Mesocricetus auratus Ndufa9 NADH dehydrogenase [ubiquinone] 1 alpha subcomplex subunit 9 mitochondrial

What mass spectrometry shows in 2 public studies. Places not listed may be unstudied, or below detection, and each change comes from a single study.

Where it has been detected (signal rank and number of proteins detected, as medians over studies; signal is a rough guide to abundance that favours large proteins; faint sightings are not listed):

  inferior colliculus  #400 of 5000 (1 study)
  BHK-21 cells  #1400 of 7000 (1 study)

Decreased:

  hamster BHK-21 fibroblast cells | 4 °C cold exposure vs 37 °C | 1.4-fold (n=4)